Human vastus lateralis skeletal muscle mitochondria-enriched fraction before exercise training (1 to 273 of 1094)

Muscle biopsies were taken from healthy, moderately active young men before they began a multi-phase high-intensity interval cycling programme. A crude mitochondria-enriched fraction was prepared from the frozen muscle by differential centrifugation and analysed by label-free proteomics. In skeletal muscle, many mitochondria are tightly associated with the myofibrils, so such fractions co-isolate a substantial amount of contractile protein.

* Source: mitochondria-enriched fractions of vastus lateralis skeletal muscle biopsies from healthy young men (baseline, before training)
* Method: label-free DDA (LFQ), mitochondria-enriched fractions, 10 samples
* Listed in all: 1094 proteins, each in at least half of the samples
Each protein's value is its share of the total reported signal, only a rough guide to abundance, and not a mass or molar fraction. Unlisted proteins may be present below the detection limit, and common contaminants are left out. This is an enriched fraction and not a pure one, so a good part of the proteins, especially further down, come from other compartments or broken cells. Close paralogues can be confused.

MYH2 (Myosin-2): 21%, annotated in: cytoplasm and myofibril; MYH7 (Myosin-7): 11%, annotated in: cytoplasm and myofibril; TTN (Titin): 7.1%, annotated in: cytoplasm and nucleus; ACTA1 (Actin, alpha skeletal muscle): 6.9%, annotated in: cytoplasm and cytoskeleton; MYL1 (Myosin light chain 1/3, skeletal muscle isoform): 3.1%; ATP5F1B (ATP synthase F(1) complex subunit beta, mitochondrial): 1.9%, annotated in: mitochondrion; MYL11 (Myosin regulatory light chain 11): 1.9%; MYH1 (Myosin-1): 1.7%, annotated in: cytoplasm and myofibril; SLC25A4 (ADP/ATP translocase 1): 1.7%, annotated in: mitochondrion and membrane; ACTN2 (Alpha-actinin-2): 1.6%, annotated in: cytoplasm and myofibril; ATP5F1A (ATP synthase F(1) complex subunit alpha, mitochondrial): 1.6%, annotated in: mitochondrion and cell membrane; NEB (Nebulin): 1.3%, annotated in: cytoplasm and myofibril; MYBPC1 (Myosin-binding protein C, slow-type): 1.2%; MYL3 (Myosin light chain 3): 1.2%; MYL2 (Myosin regulatory light chain 2, ventricular/cardiac muscle isoform): 1%, annotated in: cytoplasm and myofibril; ATP2A1 (Sarcoplasmic/endoplasmic reticulum calcium ATPase 1): 1%, annotated in: endoplasmic reticulum and sarcoplasmic reticulum membrane; HBB (Hemoglobin subunit beta): 0.92%.
ALDOA (Fructose-bisphosphate aldolase A): 0.8%, annotated in: cytoplasm and myofibril; FHL1 (Four and a half LIM domains protein 1): 0.7%, annotated in: cytoplasm and nucleus; UQCRC1 (Cytochrome b-c1 complex subunit 1, mitochondrial): 0.62%, annotated in: mitochondrion; GAPDH (Glyceraldehyde-3-phosphate dehydrogenase): 0.6%, annotated in: cytoplasm and cytosol; HBA1 (Hemoglobin subunit alpha): 0.58%; CASQ1 (Calsequestrin-1): 0.55%, annotated in: endoplasmic reticulum and sarcoplasmic reticulum; HADHA (Trifunctional enzyme subunit alpha, mitochondrial): 0.54%, annotated in: mitochondrion; UQCRC2 (Cytochrome b-c1 complex subunit 2, mitochondrial): 0.5%, annotated in: mitochondrion; MDH2 (Malate dehydrogenase, mitochondrial): 0.5%, annotated in: mitochondrion; IDH2 (Isocitrate dehydrogenase [NADP], mitochondrial): 0.49%, annotated in: mitochondrion; MB (Myoglobin): 0.48%, annotated in: cytoplasm and sarcoplasm; ACO2 (Aconitate hydratase, mitochondrial): 0.47%, annotated in: mitochondrion; FLNC (Filamin-C): 0.47%, annotated in: cytoplasm and membrane; VDAC1 (Non-selective voltage-gated ion channel VDAC1): 0.46%, annotated in: mitochondrion and cell membrane; NNT (NAD(P) transhydrogenase, mitochondrial): 0.43%, annotated in: mitochondrion; CKMT2 (Creatine kinase S-type, mitochondrial): 0.42%, annotated in: mitochondrion; HADHB (Trifunctional enzyme subunit beta, mitochondrial): 0.39%, annotated in: mitochondrion and endoplasmic reticulum.
CKM (Creatine kinase M-type): 0.35%, annotated in: cytoplasm; MYH4 (Myosin-4): 0.33%, annotated in: cytoplasm and myofibril; TPM3 (Tropomyosin alpha-3 chain): 0.32%, annotated in: cytoplasm and cytoskeleton; SDHA (Succinate dehydrogenase [ubiquinone] flavoprotein subunit, mitochondrial): 0.32%, annotated in: mitochondrion; MT-CO2 (Cytochrome c oxidase subunit 2): 0.32%, annotated in: mitochondrion; COX4I1 (Cytochrome c oxidase subunit 4 isoform 1, mitochondrial): 0.29%, annotated in: mitochondrion; DES (Desmin): 0.29%, annotated in: cytoplasm and myofibril; NDUFS1 (NADH-ubiquinone oxidoreductase 75 kDa subunit, mitochondrial): 0.29%, annotated in: mitochondrion; SLC25A12 (Electrogenic aspartate/glutamate antiporter SLC25A12, mitochondrial): 0.28%, annotated in: mitochondrion; TPM2 (Tropomyosin beta chain): 0.27%, annotated in: cytoplasm and cytoskeleton; MYH13 (Myosin-13): 0.27%, annotated in: cytoplasm and myofibril; ACADVL (Very long-chain specific acyl-CoA dehydrogenase, mitochondrial): 0.27%, annotated in: mitochondrion; OGDH (2-oxoglutarate dehydrogenase complex component E1): 0.27%, annotated in: mitochondrion and nucleus; RYR1 (Ryanodine receptor 1): 0.26%, annotated in: sarcoplasmic reticulum membrane; ATP5PO (ATP synthase peripheral stalk subunit OSCP, mitochondrial): 0.25%, annotated in: mitochondrion; GOT2 (Aspartate aminotransferase, mitochondrial): 0.25%, annotated in: mitochondrion and cell membrane; IMMT (MICOS complex subunit MIC60): 0.25%, annotated in: mitochondrion.
CYCS (Cytochrome c): 0.24%, annotated in: mitochondrion; ACAT1 (Acetyl-CoA acetyltransferase, mitochondrial): 0.24%, annotated in: mitochondrion; MYOM2 (Myomesin-2): 0.24%, annotated in: cytoplasm and myofibril; ATP2A2 (Sarcoplasmic/endoplasmic reticulum calcium ATPase 2): 0.23%, annotated in: endoplasmic reticulum and sarcoplasmic reticulum membrane; COX5A (Cytochrome c oxidase subunit 5A, mitochondrial): 0.23%, annotated in: mitochondrion; CS (Citrate synthase, mitochondrial): 0.22%, annotated in: mitochondrion; CYC1 (Cytochrome c1, heme protein, mitochondrial): 0.22%, annotated in: mitochondrion; COX5B (Cytochrome c oxidase subunit 5B, mitochondrial): 0.22%, annotated in: mitochondrion; MYBPC2 (Myosin-binding protein C, fast-type): 0.22%; ATP5PB (ATP synthase peripheral stalk subunit b, mitochondrial): 0.21%, annotated in: mitochondrion; ATP5PD (ATP synthase peripheral stalk subunit d, mitochondrial): 0.21%, annotated in: mitochondrion; SLC25A11 (Mitochondrial 2-oxoglutarate/malate carrier protein): 0.21%, annotated in: mitochondrion; SLC25A3 (Solute carrier family 25 member 3): 0.21%, annotated in: mitochondrion; MYOM1 (Myomesin-1): 0.2%, annotated in: cytoplasm and myofibril; CA3 (Carbonic anhydrase 3): 0.2%, annotated in: cytoplasm; COX6B1 (Cytochrome c oxidase subunit 6B1): 0.2%, annotated in: mitochondrion; ATP5F1C (ATP synthase F(1) complex subunit gamma, mitochondrial): 0.2%, annotated in: mitochondrion.
EEF1A2 (Elongation factor 1-alpha 2): 0.19%, annotated in: endoplasmic reticulum; PDHA1 (Pyruvate dehydrogenase E1 component subunit alpha, somatic form, mitochondrial): 0.19%, annotated in: mitochondrion; PDHB (Pyruvate dehydrogenase E1 component subunit beta, mitochondrial): 0.18%, annotated in: mitochondrion; NDUFA9 (NADH dehydrogenase [ubiquinone] 1 alpha subcomplex subunit 9, mitochondrial): 0.17%, annotated in: mitochondrion; NDUFV1 (NADH dehydrogenase [ubiquinone] flavoprotein 1, mitochondrial): 0.17%, annotated in: mitochondrion; KLHL41 (Kelch-like protein 41): 0.17%, annotated in: cytoplasm and cytoskeleton; CYB5R1 (NADH-cytochrome b5 reductase 1): 0.17%, annotated in: membrane; NDUFA4 (Cytochrome c oxidase subunit NDUFA4): 0.17%, annotated in: mitochondrion; UQCRFS1/UQCRFS1P1 (Cytochrome b-c1 complex subunit Rieske, mitochondrial): 0.16%, annotated in: mitochondrion; VDAC2 (Non-selective voltage-gated ion channel VDAC2): 0.16%, annotated in: mitochondrion and membrane; PYGM (Glycogen phosphorylase, muscle form): 0.16%; ALB (Albumin): 0.16%, annotated in: secreted; ACSL1 (Long-chain-fatty-acid--CoA ligase 1): 0.16%, annotated in: mitochondrion and peroxisome; MYOZ1 (Myozenin-1): 0.16%, annotated in: nucleus and cell projection; ENO3 (Beta-enolase): 0.15%, annotated in: cytoplasm; ACTN3 (Alpha-actinin-3): 0.14%; PLEC (Plectin): 0.14%, annotated in: cytoplasm and cytoskeleton.
UQCRB (Cytochrome b-c1 complex subunit 7): 0.14%, annotated in: mitochondrion; MYH3 (Myosin-3): 0.14%, annotated in: cytoplasm and myofibril; TNNT1 (Troponin T, slow skeletal muscle): 0.14%; SLC4A1 (Band 3 anion transport protein): 0.14%, annotated in: cell membrane and basolateral cell membrane; CSRP3 (Cysteine and glycine-rich protein 3): 0.13%, annotated in: nucleus and cytoplasm; VDAC3 (Non-selective voltage-gated ion channel VDAC3): 0.13%, annotated in: mitochondrion and membrane; COX6C (Cytochrome c oxidase subunit 6C): 0.13%, annotated in: mitochondrion; LDB3 (LIM domain-binding protein 3): 0.13%, annotated in: cytoplasm and perinuclear region; NIPSNAP2 (Protein NipSnap homolog 2): 0.13%, annotated in: mitochondrion; OBSCN (Obscurin): 0.13%, annotated in: cytoplasm and myofibril; SDHB (Succinate dehydrogenase [ubiquinone] iron-sulfur subunit, mitochondrial): 0.12%, annotated in: mitochondrion; TNNI1 (Troponin I, slow skeletal muscle): 0.12%; FH (Fumarate hydratase, mitochondrial): 0.12%, annotated in: mitochondrion and cytoplasm; DLAT (Dihydrolipoyllysine-residue acetyltransferase component of pyruvate dehydrogenase complex, mitochondrial): 0.12%, annotated in: mitochondrion; ATP5MF (ATP synthase F(0) complex subunit f, mitochondrial): 0.12%, annotated in: mitochondrion; MGST3 (Glutathione S-transferase 3, mitochondrial): 0.12%, annotated in: mitochondrion; DLD (Dihydrolipoyl dehydrogenase, mitochondrial): 0.11%, annotated in: mitochondrion and nucleus.
PDLIM5 (PDZ and LIM domain protein 5): 0.11%, annotated in: postsynaptic density and presynapse; NDUFS2 (NADH dehydrogenase [ubiquinone] iron-sulfur protein 2, mitochondrial): 0.11%, annotated in: mitochondrion; SPTB (Spectrin beta chain, erythrocytic): 0.11%, annotated in: cytoplasm and cytoskeleton; TPM1 (Tropomyosin alpha-1 chain): 0.11%, annotated in: cytoplasm and cytoskeleton; PGAM2 (Phosphoglycerate mutase 2): 0.11%; PRDX3 (Thioredoxin-dependent peroxide reductase, mitochondrial): 0.11%, annotated in: mitochondrion and cytoplasm; TNNT3 (Troponin T, fast skeletal muscle): 0.1%; SPTA1 (Spectrin alpha chain, erythrocytic 1): 0.1%, annotated in: cytoplasm and cytoskeleton; NDUFA10 (NADH dehydrogenase [ubiquinone] 1 alpha subcomplex subunit 10, mitochondrial): 0.1%, annotated in: mitochondrion; NDUFA8 (NADH dehydrogenase [ubiquinone] 1 alpha subcomplex subunit 8): 0.1%, annotated in: mitochondrion; NDUFS3 (NADH dehydrogenase [ubiquinone] iron-sulfur protein 3, mitochondrial): 0.1%, annotated in: mitochondrion; TUFM (Elongation factor Tu, mitochondrial): 0.1%, annotated in: mitochondrion; BIN1 (Myc box-dependent-interacting protein 1): 0.099%, annotated in: nucleus and cytoplasm; MYOT (Myotilin): 0.096%, annotated in: cell membrane and sarcolemma; UQCRH (Cytochrome b-c1 complex subunit 6, mitochondrial): 0.094%, annotated in: mitochondrion; PHB1 (Prohibitin 1): 0.092%, annotated in: mitochondrion and nucleus; CRAT (Carnitine O-acetyltransferase): 0.089%, annotated in: endoplasmic reticulum and peroxisome.
DECR1 (2,4-dienoyl-CoA reductase [(3E)-enoyl-CoA-producing], mitochondrial): 0.089%, annotated in: mitochondrion; TNNC2 (Troponin C, skeletal muscle): 0.088%; IGHG1 (Immunoglobulin heavy constant gamma 1): 0.087%, annotated in: secreted and cell membrane; ECH1 (Delta(3,5)-Delta(2,4)-dienoyl-CoA isomerase, mitochondrial): 0.086%, annotated in: mitochondrion and peroxisome; HSPD1 (60 kDa heat shock protein, mitochondrial): 0.086%, annotated in: mitochondrion; MYL6B (Myosin light chain 6B): 0.084%; PDLIM3 (PDZ and LIM domain protein 3): 0.082%, annotated in: cytoplasm and myofibril; ATP5MG (ATP synthase F(0) complex subunit g, mitochondrial): 0.082%, annotated in: mitochondrion; COQ8A (Atypical kinase COQ8A, mitochondrial): 0.082%, annotated in: mitochondrion; PHB2 (Prohibitin-2): 0.081%, annotated in: mitochondrion and cytoplasm; UQCRQ (Cytochrome b-c1 complex subunit 8): 0.08%, annotated in: mitochondrion; AIFM1 (Apoptosis-inducing factor 1, mitochondrial): 0.079%, annotated in: mitochondrion and cytoplasm; HADH (Hydroxyacyl-coenzyme A dehydrogenase, mitochondrial): 0.078%, annotated in: mitochondrion; TNNC1 (Troponin C, slow skeletal and cardiac muscles): 0.077%; ACADM (Medium-chain specific acyl-CoA dehydrogenase, mitochondrial): 0.075%, annotated in: mitochondrion; HSPA9 (Stress-70 protein, mitochondrial): 0.075%, annotated in: mitochondrion and nucleus; DLST (Dihydrolipoyllysine-residue succinyltransferase component of 2-oxoglutarate dehydrogenase complex, mitochondrial): 0.074%, annotated in: mitochondrion and nucleus.
ATP2A3 (Sarcoplasmic/endoplasmic reticulum calcium ATPase 3): 0.074%, annotated in: nucleus and endoplasmic reticulum; ATP5PF (ATP synthase peripheral stalk subunit F6, mitochondrial): 0.071%, annotated in: mitochondrion; NDUFV2 (NADH dehydrogenase [ubiquinone] flavoprotein 2, mitochondrial): 0.071%, annotated in: mitochondrion; NDUFA5 (NADH dehydrogenase [ubiquinone] 1 alpha subcomplex subunit 5): 0.07%, annotated in: mitochondrion; NDUFB9 (NADH dehydrogenase [ubiquinone] 1 beta subcomplex subunit 9): 0.068%, annotated in: mitochondrion; ETFDH (Electron transfer flavoprotein-ubiquinone oxidoreductase, mitochondrial): 0.067%, annotated in: mitochondrion; SUCLA2 (Succinate--CoA ligase [ADP-forming] subunit beta, mitochondrial): 0.067%, annotated in: mitochondrion; TNNI2 (Troponin I, fast skeletal muscle): 0.066%; TRIM72 (Tripartite motif-containing protein 72): 0.066%, annotated in: cell membrane and sarcolemma; APOBEC2 (C->U-editing enzyme APOBEC-2): 0.064%; MT-CO3 (Cytochrome c oxidase subunit 3): 0.064%, annotated in: mitochondrion; CHCHD3 (MICOS complex subunit MIC19): 0.061%, annotated in: mitochondrion and cytoplasm; LDHA (L-lactate dehydrogenase A chain): 0.061%, annotated in: cytoplasm; ACAA2 (3-ketoacyl-CoA thiolase, mitochondrial): 0.06%, annotated in: mitochondrion; NDUFB10 (NADH dehydrogenase [ubiquinone] 1 beta subcomplex subunit 10): 0.059%, annotated in: mitochondrion; ATP5ME (ATP synthase F(0) complex subunit e, mitochondrial): 0.059%, annotated in: mitochondrion; SLC25A6 (ADP/ATP translocase 3): 0.058%, annotated in: mitochondrion and membrane.
MYOM3 (Myomesin-3): 0.058%, annotated in: cytoplasm and myofibril; HSDL2 (Hydroxysteroid dehydrogenase-like protein 2): 0.058%, annotated in: peroxisome and mitochondrion; NDUFS8 (NADH dehydrogenase [ubiquinone] iron-sulfur protein 8, mitochondrial): 0.057%, annotated in: mitochondrion; SAMM50 (Sorting and assembly machinery component 50 homolog): 0.056%, annotated in: mitochondrion and cytoplasm; LRPPRC (Leucine-rich PPR motif-containing protein, mitochondrial): 0.056%, annotated in: mitochondrion and nucleus; NDUFA13 (NADH dehydrogenase [ubiquinone] 1 alpha subcomplex subunit 13): 0.055%, annotated in: mitochondrion and nucleus; NDUFS5 (NADH dehydrogenase [ubiquinone] iron-sulfur protein 5): 0.055%, annotated in: mitochondrion; ANK1 (Ankyrin-1): 0.055%, annotated in: cytoplasm and cytoskeleton; PKM (Pyruvate kinase PKM): 0.054%, annotated in: cytoplasm and nucleus; HSPA8 (Heat shock cognate 71 kDa protein): 0.054%, annotated in: cytoplasm and melanosome; ATP5F1D (ATP synthase F(1) complex subunit delta, mitochondrial): 0.054%, annotated in: mitochondrion; ECHS1 (Enoyl-CoA hydratase, mitochondrial): 0.052%, annotated in: mitochondrion; COQ9 (Ubiquinone biosynthesis protein COQ9, mitochondrial): 0.05%, annotated in: mitochondrion; NDUFS6 (NADH dehydrogenase [ubiquinone] iron-sulfur protein 6, mitochondrial): 0.05%, annotated in: mitochondrion; GATD3 (Glutamine amidotransferase-like class 1 domain-containing protein 3, mitochondrial): 0.05%, annotated in: mitochondrion; AK1 (Adenylate kinase isoenzyme 1): 0.049%, annotated in: cytoplasm; COX6A2 (Cytochrome c oxidase subunit 6A2, mitochondrial): 0.048%, annotated in: mitochondrion.
CISD1 (CDGSH iron-sulfur domain-containing protein 1): 0.048%, annotated in: mitochondrion; ATP5MK (ATP synthase F(0) complex subunit k, mitochondrial): 0.048%, annotated in: mitochondrion; ETFA (Electron transfer flavoprotein subunit alpha, mitochondrial): 0.047%, annotated in: mitochondrion; HK1 (Hexokinase-1): 0.043%, annotated in: mitochondrion and cytoplasm; ACOT1 (Acyl-coenzyme A thioesterase 1): 0.042%, annotated in: cytoplasm and cytosol; SUCLG1 (Succinate--CoA ligase [ADP/GDP-forming] subunit alpha, mitochondrial): 0.042%, annotated in: mitochondrion; IGKC (Immunoglobulin kappa constant): 0.041%, annotated in: secreted and cell membrane; APOOL (MICOS complex subunit MIC27): 0.041%, annotated in: mitochondrion; NDUFA12 (NADH dehydrogenase [ubiquinone] 1 alpha subcomplex subunit 12): 0.04%, annotated in: mitochondrion; MACROD1 (ADP-ribose glycohydrolase MACROD1): 0.04%, annotated in: nucleus; ACADS (Short-chain specific acyl-CoA dehydrogenase, mitochondrial): 0.039%, annotated in: mitochondrion; AMPD1 (AMP deaminase 1): 0.039%; CASQ2 (Calsequestrin-2): 0.039%, annotated in: sarcoplasmic reticulum lumen; NDUFA7 (NADH dehydrogenase [ubiquinone] 1 alpha subcomplex subunit 7): 0.037%, annotated in: mitochondrion; ACTN4 (Alpha-actinin-4): 0.037%, annotated in: nucleus and cytoplasm; CPT1B (Carnitine O-palmitoyltransferase 1, muscle isoform): 0.036%, annotated in: mitochondrion; H4C1 (Histone H4): 0.035%, annotated in: nucleus and chromosome.
PDHX (Pyruvate dehydrogenase protein X component, mitochondrial): 0.034%, annotated in: mitochondrion; ETFB (Electron transfer flavoprotein subunit beta): 0.034%, annotated in: mitochondrion; SRL (Sarcalumenin): 0.034%, annotated in: sarcoplasmic reticulum lumen and sarcoplasmic reticulum membrane; ACTG1 (Actin, cytoplasmic 2): 0.034%, annotated in: cytoplasm and cytoskeleton; NDUFC2/NDUFC2-KCTD14 (NADH dehydrogenase [ubiquinone] 1 subunit C2): 0.034%, annotated in: mitochondrion; COX7A1 (Cytochrome c oxidase subunit 7A1, mitochondrial): 0.033%, annotated in: mitochondrion; MT-CO1 (Cytochrome c oxidase subunit 1): 0.033%, annotated in: mitochondrion; PGK1 (Phosphoglycerate kinase 1): 0.032%, annotated in: cytoplasm and cytosol; NDUFB4 (NADH dehydrogenase [ubiquinone] 1 beta subcomplex subunit 4): 0.031%, annotated in: mitochondrion; GPD2 (Glycerol-3-phosphate dehydrogenase, mitochondrial): 0.031%, annotated in: mitochondrion; IDH3A (Isocitrate dehydrogenase [NAD] subunit alpha, mitochondrial): 0.031%, annotated in: mitochondrion; HBD (Hemoglobin subunit delta): 0.031%; ECI2 (Enoyl-CoA delta isomerase 2): 0.031%, annotated in: mitochondrion and peroxisome; DYSF (Dysferlin): 0.031%, annotated in: cell membrane and sarcolemma; NDUFB7 (NADH dehydrogenase [ubiquinone] 1 beta subcomplex subunit 7): 0.031%, annotated in: mitochondrion; BANF1 (Barrier-to-autointegration factor): 0.03%, annotated in: nucleus and chromosome; SYNPO2 (Synaptopodin-2): 0.03%, annotated in: nucleus and cytoplasm.
AFG3L2 (Mitochondrial inner membrane m-AAA protease component AFG3L2): 0.03%, annotated in: mitochondrion; NDUFB8 (NADH dehydrogenase [ubiquinone] 1 beta subcomplex subunit 8, mitochondrial): 0.029%, annotated in: mitochondrion; TPI1 (Triosephosphate isomerase): 0.029%, annotated in: cytoplasm; AK3 (GTP:AMP phosphotransferase AK3, mitochondrial): 0.029%, annotated in: mitochondrion; GPI (Glucose-6-phosphate isomerase): 0.029%, annotated in: cytoplasm and secreted; NDUFAB1 (Acyl carrier protein, mitochondrial): 0.028%, annotated in: mitochondrion; NDUFB1 (NADH dehydrogenase [ubiquinone] 1 beta subcomplex subunit 1): 0.028%, annotated in: mitochondrion; MAOB (Amine oxidase [flavin-containing] B): 0.027%, annotated in: mitochondrion; MT-ATP6 (ATP synthase F(0) complex subunit a): 0.026%, annotated in: mitochondrion; ENO1 (Alpha-enolase): 0.026%, annotated in: cytoplasm and cell membrane; HHATL (Protein-cysteine N-palmitoyltransferase HHAT-like protein): 0.026%, annotated in: endoplasmic reticulum; UQCR10 (Cytochrome b-c1 complex subunit 9): 0.026%, annotated in: mitochondrion; SMPX (Small muscular protein): 0.026%; MT-ND4 (NADH-ubiquinone oxidoreductase chain 4): 0.026%, annotated in: mitochondrion; HIBADH (3-hydroxyisobutyrate dehydrogenase, mitochondrial): 0.026%, annotated in: mitochondrion; DMD (Dystrophin): 0.025%, annotated in: cell membrane and sarcolemma; NDUFS4 (NADH dehydrogenase [ubiquinone] iron-sulfur protein 4, mitochondrial): 0.025%, annotated in: mitochondrion.
FBN1 (Fibrillin-1): 0.025%, annotated in: secreted and extracellular space; FAM162A (Protein FAM162A): 0.025%, annotated in: mitochondrion; SYPL2 (Synaptophysin-like protein 2): 0.025%, annotated in: membrane; NDUFB5 (NADH dehydrogenase [ubiquinone] 1 beta subcomplex subunit 5, mitochondrial): 0.025%, annotated in: mitochondrion; NDUFA6 (NADH dehydrogenase [ubiquinone] 1 alpha subcomplex subunit 6): 0.024%, annotated in: mitochondrion; NDUFB11 (NADH dehydrogenase [ubiquinone] 1 beta subcomplex subunit 11, mitochondrial): 0.024%, annotated in: mitochondrion; NDUFA11 (NADH dehydrogenase [ubiquinone] 1 alpha subcomplex subunit 11): 0.024%, annotated in: mitochondrion; ALDH4A1 (Delta-1-pyrroline-5-carboxylate dehydrogenase, mitochondrial): 0.024%, annotated in: mitochondrion; LMCD1 (LIM and cysteine-rich domains protein 1): 0.024%, annotated in: cytoplasm and nucleus; MT-ND5 (NADH-ubiquinone oxidoreductase chain 5): 0.024%, annotated in: mitochondrion; COX7C (Cytochrome c oxidase subunit 7C, mitochondrial): 0.024%, annotated in: mitochondrion; PEBP1 (Phosphatidylethanolamine-binding protein 1): 0.024%, annotated in: cytoplasm; NDUFS7 (NADH dehydrogenase [ubiquinone] iron-sulfur protein 7, mitochondrial): 0.024%, annotated in: mitochondrion; SYNM (Synemin): 0.023%, annotated in: cytoplasm and cytoskeleton; H2BC13/H2BC14/H2BC15/… (Histone H2B type 1-L): 0.023%, annotated in: nucleus and chromosome; HSPE1 (10 kDa heat shock protein, mitochondrial): 0.023%, annotated in: mitochondrion; LMNA (Prelamin-A/C): 0.023%, annotated in: nucleus and nucleoplasm.
ATP1A2 (Sodium/potassium-transporting ATPase subunit alpha-2): 0.023%, annotated in: membrane and cell membrane; MT-ATP8 (ATP synthase F(0) complex subunit 8): 0.023%, annotated in: mitochondrion; CRYAB (Alpha-crystallin B chain): 0.023%, annotated in: cytoplasm and nucleus; LACTB (Serine beta-lactamase-like protein LACTB, mitochondrial): 0.023%, annotated in: mitochondrion; TRDN (Triadin): 0.023%, annotated in: cell membrane and sarcoplasmic reticulum membrane; CAPZA2 (F-actin-capping protein subunit alpha-2): 0.023%; H2AC14/H2AC12/H2AJ/… (Histone H2A type 1-J): 0.022%, annotated in: nucleus and chromosome; FABP3 (Fatty acid-binding protein, heart): 0.022%, annotated in: cytoplasm; ALDH1B1 (Aldehyde dehydrogenase X, mitochondrial): 0.022%, annotated in: mitochondrion; ECI1 (Enoyl-CoA delta isomerase 1, mitochondrial): 0.022%, annotated in: mitochondrion; CYB5R3 (NADH-cytochrome b5 reductase 3): 0.022%, annotated in: endoplasmic reticulum and mitochondrion; ALDH2 (Aldehyde dehydrogenase, mitochondrial): 0.021%, annotated in: mitochondrion; SLC25A20 (Mitochondrial carnitine/acylcarnitine carrier protein): 0.021%, annotated in: mitochondrion; TUBB4B/TUBB4A (Tubulin beta-4B chain): 0.021%, annotated in: cytoplasm and cytoskeleton; HSPA1B/HSPA1A (Heat shock 70 kDa protein 1B): 0.021%, annotated in: cytoplasm and cytoskeleton; NACA (Nascent polypeptide-associated complex subunit alpha, muscle-specific form): 0.021%, annotated in: cytoplasm and nucleus; ADSS1 (Adenylosuccinate synthetase isozyme 1): 0.02%, annotated in: cytoplasm.
NDUFB3 (NADH dehydrogenase [ubiquinone] 1 beta subcomplex subunit 3): 0.02%, annotated in: mitochondrion; PGM1 (Phosphoglucomutase-1): 0.02%, annotated in: cytoplasm; PRDX1 (Peroxiredoxin-1): 0.019%, annotated in: cytoplasm and melanosome; OPA1 (Dynamin-like GTPase OPA1, mitochondrial): 0.019%, annotated in: mitochondrion; C1QBP (Complement component 1 Q subcomponent-binding protein, mitochondrial): 0.019%, annotated in: mitochondrion and nucleus; ATP5MJ (ATP synthase F(0) complex subunit j, mitochondrial): 0.019%, annotated in: mitochondrion; PRDX2 (Peroxiredoxin-2): 0.019%, annotated in: cytoplasm; COQ5 (2-methoxy-6-polyprenyl-1,4-benzoquinol methylase, mitochondrial): 0.019%, annotated in: mitochondrion; MTCH2 (Mitochondrial carrier homolog 2): 0.018%, annotated in: mitochondrion; NDUFA2 (NADH dehydrogenase [ubiquinone] 1 alpha subcomplex subunit 2): 0.018%, annotated in: mitochondrion; IDH3B (Isocitrate dehydrogenase [NAD] subunit beta, mitochondrial): 0.018%, annotated in: mitochondrion; MTX2 (Metaxin-2): 0.018%, annotated in: mitochondrion; NRAP (Nebulin-related-anchoring protein): 0.018%; FUNDC2 (FUN14 domain-containing protein 2): 0.018%, annotated in: mitochondrion and nucleus; CAPZB (F-actin-capping protein subunit beta): 0.018%, annotated in: cytoplasm and cytoskeleton; ANXA2/ANXA2P2 (Annexin A2): 0.017%, annotated in: secreted and extracellular space; PFKM (ATP-dependent 6-phosphofructokinase, muscle type): 0.017%, annotated in: cytoplasm.
COL6A3 (Collagen alpha-3(VI) chain): 0.017%, annotated in: secreted and extracellular space.

Myofibrillar proteins sit at the very top, led by fast and slow myosin heavy chains (MYH2, MYH7), titin and skeletal actin, so this is a crude enrichment rather than pure mitochondria. Abundant mitochondrial proteins follow closely: ATP synthase alpha and beta subunits, the ADP/ATP translocase SLC25A4, complex III core subunits, TCA-cycle enzymes such as MDH2, IDH2 and ACO2, and mitochondrial creatine kinase. Hemoglobin chains also rank high, reflecting blood retained in the biopsy.